Polar metabolites in human non-malignant liver adjacent to fibrolamellar carcinoma

Frozen non-malignant liver taken next to fibrolamellar carcinoma (FLC) was extracted with cold methanol and profiled by hydrophilic interaction LC-MS. The targeted panel covers central carbon metabolism, including glycolysis, the TCA cycle, the pentose phosphate pathway, nucleotides, amino acids and urea-cycle intermediates. FLC is a rare liver cancer of adolescents and young adults, driven by a fusion of the chaperone DNAJB1 with the catalytic subunit of protein kinase A.

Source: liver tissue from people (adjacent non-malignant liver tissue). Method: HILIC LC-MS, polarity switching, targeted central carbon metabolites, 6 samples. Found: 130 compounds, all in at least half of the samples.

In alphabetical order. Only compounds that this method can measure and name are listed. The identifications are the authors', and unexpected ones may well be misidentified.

* 1-Methyladenosine
* 1-Methylnicotinamide
* 2-Hydroxyhexanoic acid
* 2-Hydroxyvaleric acid
* 2-Oxoglutaric acid
* 3-Phosphoglyceric acid
* 4-Pyridoxic acid
* 6-Phosphogluconic acid
* Adenine
* Adenosine
* ADP
* ADP-glucose
* Alanine
* Allantoin
* Aminoadipic acid
* AMP
* Arginine
* Argininosuccinic acid
* Asparagine
* Aspartic acid
* ATP
* Betaine
* Caprylic acid
* CAR 3:0
* CAR 4:0;Me
* CAR 6:0
* Carnitine
* Carnosine
* CDP-choline
* CDP-ethanolamine
* Choline
* cis-4-Hydroxyproline
* cis-Aconitic acid
* Citric acid
* Citrulline
* Creatine
* Creatinine
* Cystathionine
* Cytosine
* Deoxyinosine
* Deoxyuridine
* Dihydroorotic acid
* FAD
* Fructose
* Fructose 1,6-bisphosphate
* Fructose 6-phosphate
* Fumaric acid
* Galactonic acid
* GDP
* Gluconic acid
* Glucosamine
* Glucosamine 6-phosphate
* Glucose
* Glucose 6-phosphate
* Glutamic acid
* Glutamine
* Glutathione disulfide
* Glyceric acid
* Glycerol 3-phosphate
* Glycerophosphocholine
* Glycine
* GMP
* Guanidoacetic acid
* Guanosine
* Hippuric acid
* Hypotaurine
* Hypoxanthine
* IMP
* Indolelactic acid
* Indoxyl sulfate
* Inosine
* Isoleucine
* Kynurenic acid
* Kynurenine
* Lactic acid
* Leucine
* Lysine
* Malic acid
* Methionine
* N-Acetylalanine
* N-Acetylasparagine
* N-Acetylaspartic acid
* N-Acetylaspartylglutamic acid
* N-Acetylcysteine
* N-Acetylglucosamine
* N-Acetylglucosamine 1-phosphate
* N-Acetylglutamic acid
* N-Acetylglutamine
* N-Acetylornithine
* N-Acetyltryptophan
* N-Formylmethionine
* N6,N6,N6-Trimethyllysine
* N6-Acetyllysine
* NADH
* Nicotinamide
* NMN
* Ornithine
* Orotic acid
* Palmitic acid
* Pantothenic acid
* Phenylalanine
* Phosphocholine
* Phosphoenolpyruvic acid
* Phosphoserine
* Proline
* Pyroglutamic acid
* Pyruvic acid
* Riboflavin
* Ribose
* Ribose 5-phosphate
* Ribulose
* Ribulose 5-phosphate
* S-Adenosylhomocysteine
* S-Adenosylmethionine
* Sedoheptulose 7-phosphate
* Serine
* Succinic acid
* Taurine
* Threonine
* Thymidine
* Thymine
* Tryptophan
* Tyrosine
* UDP-glucose
* UDP-N-acetylglucosamine
* Uracil
* Uric acid
* Uridine
* Urocanic acid
* Xanthine

Urea-cycle intermediates, including citrulline, argininosuccinic acid, ornithine and arginine, are detected, as expected for liver. The list covers what a targeted panel can identify against standards and is not a survey of the whole metabolome.